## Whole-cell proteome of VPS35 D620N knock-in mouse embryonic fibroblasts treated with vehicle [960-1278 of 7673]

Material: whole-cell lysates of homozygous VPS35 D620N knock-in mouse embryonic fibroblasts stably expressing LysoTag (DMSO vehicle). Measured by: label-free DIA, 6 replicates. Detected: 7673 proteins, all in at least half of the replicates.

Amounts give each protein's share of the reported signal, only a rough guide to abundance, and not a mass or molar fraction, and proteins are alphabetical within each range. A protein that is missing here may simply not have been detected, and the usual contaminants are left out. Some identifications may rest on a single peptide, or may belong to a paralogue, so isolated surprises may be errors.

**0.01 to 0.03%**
- Complex I assembly factor ACAD9, mitochondrial (Acad9)
- Medium-chain specific acyl-CoA dehydrogenase, mitochondrial (Acadm)
- Short-chain specific acyl-CoA dehydrogenase, mitochondrial (Acads)
- Very long-chain specific acyl-CoA dehydrogenase, mitochondrial (Acadvl)
- Apoptotic chromatin condensation inducer in the nucleus (Acin1)
- Acyl-coenzyme A thioesterase 2, mitochondrial (Acot2)
- Cytosolic acyl coenzyme A thioester hydrolase (Acot7)
- Low molecular weight phosphotyrosine protein phosphatase (Acp1)
- Actin-like protein 6A (Actl6a)
- Alcohol dehydrogenase class-3 (Adh5)
- Adenosine kinase (Adk)
- ADP-dependent glucokinase (Adpgk)
- Adenylosuccinate synthetase isozyme 2 (Adss2)
- Alkyldihydroxyacetonephosphate synthase, peroxisomal (Agps)
- Aldo-keto reductase family 1 member B1 (Akr1b1)
- Dolichyl-phosphate beta-glucosyltransferase (Alg5)
- Annexin A7 (Anxa7)
- Annexin A8 (Anxa8)
- AP-4 complex subunit epsilon-1 (Ap4e1)
- DNA repair nuclease/redox regulator APEX1 (Apex1)
- DCC-interacting protein 13-alpha (Appl1)
- Aquaporin-1 (Aqp1)
- ADP-ribosylation factor-like protein 8A (Arl8a)
- Actin-related protein 2/3 complex subunit 5-like protein (Arpc5l)
- Activating signal cointegrator 1 complex subunit 3 (Ascc3)
- Outer mitochondrial transmembrane helix translocase (Atad1)
- ATPase family AAA domain-containing protein 2 (Atad2)
- Atlastin-3 (Atl3)
- ATP synthase F(1) complex subunit delta, mitochondrial (Atp5f1d)
- ATP synthase F(0) complex subunit j, mitochondrial (Atp5mj)
- V-type proton ATPase 116 kDa subunit a 1 (Atp6v0a1)
- V-type proton ATPase catalytic subunit A (Atp6v1a)
- V-type proton ATPase subunit B, brain isoform (Atp6v1b2)
- B-cell receptor-associated protein 31 (Bcap31)
- Protein bicaudal D homolog 1 (Bicd1)
- Complement C4-B (C4b)
- Calcyclin-binding protein (Cacybp)
- Macrophage-capping protein (Capg)
- Cysteine--tRNA ligase, cytoplasmic (Cars1)
- Catalase (Cat)
- Caveolin-2 (Cav2)
- Caveolae-associated protein 3 (Cavin3)
- Chromobox protein homolog 1 (Cbx1)
- PAT complex subunit CCDC47 (Ccdc47)
- CCN family member 1 (Ccn1)
- Hsp90 co-chaperone Cdc37 (Cdc37)
- CDP-diacylglycerol--inositol 3-phosphatidyltransferase (Cdipt)
- Choline/ethanolaminephosphotransferase 1 (Cept1)
- Coiled-coil-helix-coiled-coil-helix domain-containing protein 2 (Chchd2)
- MICOS complex subunit Mic19 (Chchd3)
- Calcium homeostasis endoplasmic reticulum protein (Cherp)
- Charged multivesicular body protein 4b (Chmp4b)
- ATP-dependent Clp protease proteolytic subunit, mitochondrial (Clpp)
- Collagen alpha-1(VI) chain (Col6a1)
- Coatomer subunit gamma-1 (Copg1)
- Cysteine and glycine-rich protein 2 (Csrp2)
- Cleavage stimulation factor subunit 2 (Cstf2)
- Catenin alpha-1 (Ctnna1)
- Catenin beta-1 (Ctnnb1)
- CTP synthase 1 (Ctps1)
- Cytoplasmic FMR1-interacting protein 1 (Cyfip1)
- Cytochrome P450 20A1 (Cyp20a1)
- Uncharacterized protein C6orf47 homolog (D17h6s53e)
- Dolichyl-diphosphooligosaccharide--protein glycosyltransferase subunit DAD1 (Dad1)
- ATP-dependent RNA helicase DDX18 (Ddx18)
- ATP-dependent RNA helicase DDX19A (Ddx19a)
- Derlin-1 (Derl1)
- Dehydrogenase/reductase SDR family member 1 (Dhrs1)
- Disks large homolog 1 (Dlg1)
- DnaJ homolog subfamily A member 1 (Dnaja1)
- DnaJ homolog subfamily A member 2 (Dnaja2)
- DnaJ homolog subfamily B member 11 (Dnajb11)
- Dynamin-2 (Dnm2)
- DNA (cytosine-5)-methyltransferase 1 (Dnmt1)
- Dihydropyrimidinase-related protein 3 (Dpysl3)
- Developmentally-regulated GTP-binding protein 1 (Drg1)
- Segment polarity protein dishevelled homolog DVL-2 (Dvl2)
- Dynein light chain 1, cytoplasmic (Dynll1)
- Enoyl-CoA delta isomerase 1, mitochondrial (Eci1)
- Proteasome adapter and scaffold protein ECM29 (Ecpas)
- Enhancer of mRNA-decapping protein 4 (Edc4)
- Eukaryotic translation initiation factor 3 subunit J-A (Eif3j1/Eif3j2)
- EMILIN-1 (Emilin1)
- Protein enabled homolog (Enah)
- Ephrin type-A receptor 2 (Epha2)
- Persulfide dioxygenase ETHE1, mitochondrial (Ethe1)
- Acyl-CoA (8-3)-desaturase (Fads1)
- Acyl-CoA 6-desaturase (Fads2)
- Protein FAM162A (Fam162a)
- Protein FAM3C (Fam3c)
- Protein FAM91A1 (Fam91a1)
- Fatty acyl-CoA reductase 1 (Far1)
- Phenylalanine--tRNA ligase beta subunit (Farsb)
- Farnesyl pyrophosphate synthase (Fdps)
- Four and a half LIM domains protein 2 (Fhl2)
- Filamin A-interacting protein 1-like (Filip1l)
- Pre-mRNA 3'-end-processing factor FIP1 (Fip1l1)
- Peptidyl-prolyl cis-trans isomerase FKBP3 (Fkbp3)
- Peptidyl-prolyl cis-trans isomerase FKBP4 (Fkbp4)
- FUN14 domain-containing protein 2 (Fundc2)
- RNA-binding protein FXR1 (Fxr1)
- Lysosomal alpha-glucosidase (Gaa)
- Polypeptide N-acetylgalactosaminyltransferase 2 (Galnt2)
- H/ACA ribonucleoprotein complex subunit 1 (Gar1)
- Trifunctional purine biosynthetic protein adenosine-3 (Gart)
- Glycine cleavage system H protein, mitochondrial (Gcsh)
- Elongation factor G, mitochondrial (Gfm1)
- Golgi apparatus protein 1 (Glg1)
- Guanine nucleotide-binding protein G(I)/G(S)/G(O) subunit gamma-12 (Gng12)
- Guanine nucleotide-binding protein-like 3 (Gnl3)
- Glypican-4 (Gpc4)
- Retinoic acid-induced protein 3 (Gprc5a)
- Eukaryotic peptide chain release factor GTP-binding subunit ERF3A (Gspt1)
- GTP-binding protein 2 (Gtpbp2)
- GTP-binding protein 4 (Gtpbp4)
- PTB domain-containing engulfment adapter protein 1 (Gulp1)
- Histone deacetylase 7 (Hdac7)
- Beta-hexosaminidase subunit beta (Hexb)
- Hypoxanthine-guanine phosphoribosyltransferase (Hprt1)
- Isoleucine--tRNA ligase, mitochondrial (Iars2)
- Insulin-like growth factor 2 mRNA-binding protein 1 (Igf2bp1)
- Inhibitor of nuclear factor kappa-B kinase-interacting protein (Ikbip)
- Interleukin-1 receptor-like 1 (Il1rl1)
- Scaffold protein ILK (Ilk)
- Inverted formin-2 (Inf2)
- Insulin receptor substrate 1 (Irs1)
- Integrin beta-5 (Itgb5)
- Inositol 1,4,5-trisphosphate-gated calcium channel ITPR1 (Itpr1)
- Jupiter microtubule associated homolog 2 (Jpt2)
- KN motif and ankyrin repeat domain-containing protein 2 (Kank2)
- Alpha-ketoglutarate dehydrogenase component 4 (Kgd4)
- Importin subunit alpha-7 (Kpna6)
- Laminin subunit beta-1 (Lamb1)
- Laminin subunit gamma-1 (Lamc1)
- Ragulator complex protein LAMTOR1 (Lamtor1)
- La-related protein 1 (Larp1)
- La-related protein 4 (Larp4)
- Legumain (Lgmn)
- LIM and senescent cell antigen-like-containing domain protein 1 (Lims1)
- Lamin-B2 (Lmnb2)
- Lon protease homolog, mitochondrial (Lonp1)
- Lipoma-preferred partner homolog (Lpp)
- U6 snRNA-associated Sm-like protein LSm4 (Lsm4)
- U6 snRNA-associated Sm-like protein LSm6 (Lsm6)
- Leukotriene A-4 hydrolase (Lta4h)
- Latent-transforming growth factor beta-binding protein 2 (Ltbp2)
- Putative RNA-binding protein Luc7-like 2 (Luc7l2)
- Latexin (Lxn)
- Cation-dependent mannose-6-phosphate receptor (M6pr)
- Mitogen-activated protein kinase 1 (Mapk1)
- Microtubule-associated protein RP/EB family member 1 (Mapre1)
- S-adenosylmethionine synthase isoform type-2 (Mat2a)
- DNA replication licensing factor MCM6 (Mcm6)
- NAD-dependent malic enzyme, mitochondrial (Me2)
- Matrix Gla protein (Mgp)
- Proliferation marker protein Ki-67 (Mki67)
- Malectin (Mlec)
- Small ribosomal subunit protein mS33 (Mrps33)
- Small ribosomal subunit protein mS34 (Mrps34)
- mRNA turnover protein 4 homolog (Mrto4)
- ATP synthase F(0) complex subunit 8 (Mtatp8)
- MYG1 exonuclease (Myg1)
- Unconventional myosin-Id (Myo1d)
- N-alpha-acetyltransferase 15, NatA auxiliary subunit (Naa15)
- RNA cytidine acetyltransferase (Nat10)
- NAD(P)H-hydrate epimerase (Naxe)
- Nicastrin (Ncstn)
- NADH dehydrogenase [ubiquinone] 1 alpha subcomplex subunit 2 (Ndufa2)
- NADH dehydrogenase [ubiquinone] 1 alpha subcomplex subunit 6 (Ndufa6)
- NADH dehydrogenase [ubiquinone] 1 alpha subcomplex subunit 7 (Ndufa7)
- NADH dehydrogenase [ubiquinone] 1 alpha subcomplex assembly factor 2 (Ndufaf2)
- NADH dehydrogenase [ubiquinone] 1 beta subcomplex subunit 10 (Ndufb10)
- NADH dehydrogenase [ubiquinone] 1 beta subcomplex subunit 3 (Ndufb3)
- NADH dehydrogenase [ubiquinone] 1 beta subcomplex subunit 4 (Ndufb4)
- NADH dehydrogenase [ubiquinone] iron-sulfur protein 2, mitochondrial (Ndufs2)
- NADH dehydrogenase [ubiquinone] iron-sulfur protein 4, mitochondrial (Ndufs4)
- NADH dehydrogenase [ubiquinone] iron-sulfur protein 7, mitochondrial (Ndufs7)
- Nexilin (Nexn)
- Protein Niban 2 (Niban2)
- Omega-amidase NIT2 (Nit2)
- Nucleoside diphosphate kinase A (Nme1)
- Nucleolar complex protein 2 homolog (Noc2l)
- H/ACA ribonucleoprotein complex subunit 3 (Nop10)
- Neuroplastin (Nptn)
- Nuclear pore complex protein Nup98-Nup96 (Nup98)
- Nuclear valosin-containing protein-like (Nvl)
- Obg-like ATPase 1 (Ola1)
- Endoplasmic reticulum protein SC65 (P3h4)
- Protein kinase C and casein kinase substrate in neurons protein 2 (Pacsin2)
- Serine/threonine-protein kinase PAK 2 (Pak2)
- Prenylcysteine oxidase 1 (Pcyox1)
- Protein RRP5 homolog (Pdcd11)
- Programmed cell death 6-interacting protein (Pdcd6ip)
- Phosducin-like protein 3 (Pdcl3)
- Platelet-derived growth factor receptor beta (Pdgfrb)
- Protein disulfide-isomerase A5 (Pdia5)
- Sister chromatid cohesion protein PDS5 homolog A (Pds5a)
- Proline-, glutamic acid- and leucine-rich protein 1 (Pelp1)
- Membrane-associated progesterone receptor component 2 (Pgrmc2)
- 1-phosphatidylinositol 4,5-bisphosphate phosphodiesterase eta-1 (Plch1)
- Proteolipid protein 2 (Plp2)
- Phospholipid phosphatase 1 (Plpp1)
- Mitochondrial-processing peptidase subunit beta (Pmpcb)
- Pinin (Pnn)
- Purine nucleoside phosphorylase (Pnp)
- DNA polymerase delta catalytic subunit (Pold1)
- DNA-directed RNA polymerase I subunit RPA49 (Polr1e)
- DNA-directed RNA polymerase II subunit RPB1 (Polr2a)
- NADPH--cytochrome P450 reductase (Por)
- Peptidyl-prolyl cis-trans isomerase-like 1 (Ppil1)
- Guanine nucleotide-exchange factor SEC12 (Preb)
- cAMP-dependent protein kinase catalytic subunit alpha (Prkaca)
- cAMP-dependent protein kinase type II-alpha regulatory subunit (Prkar2a)
- PC4 and SFRS1-interacting protein (Psip1)
- 26S proteasome non-ATPase regulatory subunit 12 (Psmd12)
- 26S proteasome non-ATPase regulatory subunit 6 (Psmd6)
- Inactive tyrosine-protein kinase 7 (Ptk7)
- PX domain-containing protein kinase-like protein (Pxk)
- Glycogen phosphorylase, brain form (Pygb)
- Uncharacterized protein C1orf198 homolog (Q8C3W1)
- Ras-related protein Rab-10 (Rab10)
- Ras-related protein Rab-5A (Rab5a)
- Ras-related protein Rab-8B (Rab8b)
- Double-strand-break repair protein rad21 homolog (Rad21)
- DNA repair protein RAD50 (Rad50)
- Ras-related protein Ral-A (Rala)
- E3 SUMO-protein ligase RanBP2 (Ranbp2)
- RNA-binding protein 15 (Rbm15)
- RNA-binding protein 25 (Rbm25)
- RNA-binding motif, single-stranded-interacting protein 1 (Rbms1)
- Radixin (Rdx)
- Oligoribonuclease, mitochondrial (Rexo2)
- E3 ubiquitin-protein ligase RNF213 (Rnf213)
- Replication protein A 70 kDa DNA-binding subunit (Rpa1)
- Ribosome production factor 2 homolog (Rpf2)
- U3 small nucleolar RNA-interacting protein 2 (Rrp9)
- RNA transcription, translation and transport factor protein (RTRAF)
- Phosphatidylinositol-3-phosphatase SAC1 (Sacm1l)
- SUMO-activating enzyme subunit 1 (Sae1)
- Sorting and assembly machinery component 50 homolog (Samm50)
- Serine--tRNA ligase, cytoplasmic (Sars1)
- Retinoid-inducible serine carboxypeptidase (Scpep1)
- Syndecan-1 (Sdc1)
- Stromal cell-derived factor 2-like protein 1 (Sdf2l1)
- Succinate dehydrogenase cytochrome b560 subunit, mitochondrial (Sdhc)
- Protein SEC13 homolog (Sec13)
- Vesicle-trafficking protein SEC22b (Sec22b)
- Translocation protein SEC62 (Sec62)
- Septin-9 (Septin9)
- Plasminogen activator inhibitor 1 (Serpine1)
- Splicing factor 3A subunit 2 (Sf3a2)
- Splicing factor 3A subunit 3 (Sf3a3)
- Splicing factor 3B subunit 6 (Sf3b6)
- Tricarboxylate transport protein, mitochondrial (Slc25a1)
- Electrogenic aspartate/glutamate antiporter SLC25A12, mitochondrial (Slc25a12)
- Mitochondrial adenyl nucleotide antiporter SLC25A24 (Slc25a24)
- Sodium- and chloride-dependent taurine transporter (Slc6a6)
- Slit homolog 2 protein (Slit2)
- SWI/SNF complex subunit SMARCC2 (Smarcc2)
- Structural maintenance of chromosomes protein 2 (Smc2)
- Structural maintenance of chromosomes protein 3 (Smc3)
- Structural maintenance of chromosomes flexible hinge domain-containing protein 1 (Smchd1)
- U5 small nuclear ribonucleoprotein 40 kDa protein (Snrnp40)
- Small nuclear ribonucleoprotein F (Snrpf)
- SNW domain-containing protein 1 (Snw1)
- Sorting nexin-3 (Snx3)
- Sorting nexin-9 (Snx9)
- Spartin (Spart)
- Mitochondrial inner membrane m-AAA protease component paraplegin (Spg7)
- Sequestosome-1 (Sqstm1)
- Sorcin (Sri)
- Signal recognition particle subunit SRP54 (Srp54)
- Signal recognition particle receptor subunit alpha (Srpra)
- Serrate RNA effector molecule homolog (Srrt)
- Serine/arginine-rich splicing factor 10 (Srsf10)
- Metalloreductase STEAP3 (Steap3)
- Serine/threonine-protein kinase 24 (Stk24)
- Serine-threonine kinase receptor-associated protein (Strap)
- Spermatid perinuclear RNA-binding protein (Strbp)
- Syntaxin-12 (Stx12)
- Protein SGT1 homolog (Sugt1)
- SUN domain-containing protein 2 (Sun2)
- Transaldolase (Taldo1)
- Threonine--tRNA ligase 1, cytoplasmic (Tars1)
- Transcription elongation regulator 1 (Tcerg1)
- Treacle protein (Tcof1)
- Transforming growth factor beta-1-induced transcript 1 protein (Tgfb1i1)
- Nucleolysin TIAR (Tial1)
- Mitochondrial import inner membrane translocase subunit TIM50 (Timm50)
- Transmembrane 9 superfamily member 2 (Tm9sf2)
- Calcium load-activated calcium channel (Tmco1)
- Transmembrane protein 106B (Tmem106b)
- Protein kish-A (Tmem167a)
- Protein disulfide-isomerase TMX3 (Tmx3)
- 182 kDa tankyrase-1-binding protein (Tnks1bp1)
- Toll-interacting protein (Tollip)
- DNA topoisomerase 2-beta (Top2b)
- Torsin-1A-interacting protein 1 (Tor1aip1)
- Cellular tumor antigen p53 (Tp53)
- Nucleoprotein TPR (Tpr)
- Transformer-2 protein homolog alpha (Tra2a)
- Translocating chain-associated membrane protein 1 (Tram1)
- Tubulin alpha-3 chain (Tuba3a)
- NEDD8-activating enzyme E1 catalytic subunit (Uba3)
- Ubiquitin-associated protein 2 (Ubap2)
- Ubiquilin-2 (Ubqln2)
- Ubiquitin recognition factor in ER-associated degradation protein 1 (Ufd1)
- Ubiquitin-fold modifier 1 (Ufm1)
- Cytochrome b-c1 complex subunit 7 (Uqcrb)
- Prefoldin subunit 3 (Vbp1)
- Vacuolar protein sorting-associated protein 29 (Vps29)
- WASH complex subunit 4 (Washc4)
- WW domain-binding protein 11 (Wbp11)
- WD repeat-containing protein 82 (Wdr82)
- 5'-3' exoribonuclease 2 (Xrn2)
- Tyrosine--tRNA ligase, cytoplasmic (Yars1)
- Y-box-binding protein 3 (Ybx3)
- Tyrosine-protein kinase Yes (Yes1)
- Zinc finger protein 706 (Znf706)